== Rattus norvegicus Vps26a – Vacuolar protein sorting-associated protein 26A ==

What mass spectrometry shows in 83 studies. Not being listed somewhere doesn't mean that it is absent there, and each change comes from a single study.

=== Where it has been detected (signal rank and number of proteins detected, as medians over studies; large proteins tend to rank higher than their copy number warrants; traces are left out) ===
cultured neuronal cells | rank 520 of 6300 (1 study)
PC12 cells | rank 550 of 3600 (3 studies, 220 to 1100)
NR8383 cells | rank 600 of 3700 (2 studies, 520 to 680)
lung | rank 860 of 5100 (3 studies, 760 to 1200)
kidney | rank 790 of 4000 (6 studies, 660 to 1500)
primitive heart tube | rank 1100 of 7100 (1 study)
left atrium | rank 1000 of 5600 (1 study)
bone marrow mesenchymal stromal cells | rank 1200 of 7300 (1 study)
testis | rank 760 of 3000 (4 studies, 660 to 1600)
right atrium | rank 1100 of 5700 (1 study)
heart primordium | rank 1300 of 7200 (1 study)
trigeminal ganglion | rank 1100 of 4800 (1 study)
kidney tubules | rank 1200 of 5900 (1 study)
heart | rank 1000 of 4300 (8 studies, middle half 940 to 1200)
INS-1E cells | rank 1600 of 10000 (1 study)
spleen | rank 820 of 2600 (1 study)
right ventricle | rank 1400 of 5300 (1 study)
skeletal muscle | rank 1000 of 2600 (2 studies, 930 to 1100)
C6 cells | rank 730 of 1300 (1 study)
thymus | rank 1200 of 3800 (1 study)
heart left ventricle | rank 1200 of 3300 (4 studies, 940 to 1500)
submandibular gland | rank 1400 of 4700 (1 study)
cerebellum molecular layer | rank 1500 of 5100 (1 study)
liver | rank 1200 of 3400 (11 studies, middle half 850 to 1300)
left ventricle | rank 1600 of 5400 (1 study)
cerebral cortex | rank 1300 of 3900 (1 study)
cardiac fibroblasts | rank 1200 of 2800 (1 study)
INS-1 832/13 cells | rank 1300 of 3200 (1 study)
lateral septum | rank 1400 of 3800 (1 study)
spinal cord | rank 1700 of 5500 (4 studies, 1300 to 2100)
cardiomyocytes | rank 1500 of 4000 (3 studies, 1300 to 2400)
heart ventricle | rank 1100 of 2100 (1 study)
nucleus accumbens | rank 1800 of 5900 (2 studies, 1700 to 1900)
hippocampus | rank 1600 of 4800 (7 studies, 1100 to 1800)
glomerulus | rank 1900 of 6200 (1 study)
INS-1 cells | rank 1700 of 5000 (1 study)
RCS cells | rank 1400 of 3400 (1 study)
biotube graft | rank 980 of 1600 (1 study)
neurointermediate lobe of pituitary | rank 2200 of 7400 (2 studies, 1900 to 2400)
frontal cortex | rank 2000 of 5800 (2 studies, 1600 to 2400)
cardiomyocyte-neuron co-culture | rank 1300 of 2500 (1 study)
primary hepatocytes | rank 1300 of 2200 (1 study)
cerebellar white matter | rank 2000 of 4900 (1 study)
neocortex | rank 1700 of 3300 (1 study)
brain | rank 1700 of 3200 (7 studies, 960 to 2400)
medial prefrontal cortex | rank 2100 of 4500 (1 study)
medial amygdala | rank 2100 of 4500 (1 study)
cortical neurons | rank 2200 of 4700 (1 study)
atrial cardiomyocytes | rank 2200 of 4400 (1 study)
astrocytes | rank 2000 of 3700 (1 study)
R28 cells | rank 2200 of 4200 (1 study)
oligodendrocyte precursor cells | rank 2000 of 3400 (1 study)
Sertoli cells | rank 2400 of 4400 (1 study)
prostate | rank 2300 of 3900 (1 study)

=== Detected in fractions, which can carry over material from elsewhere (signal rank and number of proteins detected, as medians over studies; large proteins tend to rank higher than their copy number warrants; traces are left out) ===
PC12 cells, culture medium | rank 370 of 1900 (1 study)
cultured neuronal cells, culture medium | rank 490 of 2900 (1 study)
INS-1E cells, membranes | rank 1100 of 9300 (1 study)
INS-1E cells, cytoplasm | rank 1600 of 6800 (1 study)

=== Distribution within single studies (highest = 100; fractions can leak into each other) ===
fractions of INS-1E cells: membranes 100, cytoplasm 72, whole 69, nucleus 25

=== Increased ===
3 days of differentiation vs undifferentiated myoblasts — membrane-enriched fraction of rat L6 myoblast cell line differentiated into myotubes — 1.5× (n=3)
7-day myotubes vs undifferentiated myoblasts — membrane-enriched fraction of rat L6 myoblast cell line differentiated into myotubes — 2.1× (n=3)

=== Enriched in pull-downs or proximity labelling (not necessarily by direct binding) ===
AKAP2 immunoprecipitation vs control IgG — anti-AKAP2 immunoprecipitations from primary rat cardiac fibroblasts — 21× (n=3)

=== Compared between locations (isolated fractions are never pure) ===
nucleus vs total lysate — Rattus norvegicus INS-1E cells — 2.9× lower (n=3)
tubules vs glomeruli, after ex vivo perifusion — Rattus norvegicus — 2.5× higher (n=3)
left atrium vs left ventricle — heart tissue of rats — 1.8× higher (n=3)
lung vs kidney — Rattus norvegicus — 1.7× lower (n=4)
skeletal muscle vs liver, both fresh frozen — Rattus norvegicus — 2.8× lower (n=4)
leg muscle vs kidney — Rattus norvegicus — 1.6× lower (n=4)